Title: FBN1, Fibrillin 1 in Canis lupus

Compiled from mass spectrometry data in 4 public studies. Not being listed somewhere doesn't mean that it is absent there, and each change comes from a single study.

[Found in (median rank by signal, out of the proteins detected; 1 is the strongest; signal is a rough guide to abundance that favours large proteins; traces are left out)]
- mammary tumor  #13 of 2000 (1 study)
- cerebrospinal fluid  #620 of 1000 (1 study)

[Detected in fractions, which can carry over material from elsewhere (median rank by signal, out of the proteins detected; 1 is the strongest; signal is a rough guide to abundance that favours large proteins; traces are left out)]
- adipose-derived mesenchymal stem cells, culture medium  #34 of 580 (2 studies, 12 to 57)
- cerebrospinal fluid, SEC fraction 4  #230 of 1100 (1 study)
- cerebrospinal fluid, SEC fraction 5  #260 of 1200 (1 study)

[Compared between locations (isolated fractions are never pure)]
- SEC fraction 3 vs SEC fraction 4 — pooled cerebrospinal fluid from dogs — 6.1× lower (n=3)
- SEC fraction 3 vs SEC fraction 5 — pooled cerebrospinal fluid from dogs — 3.8× lower (n=3)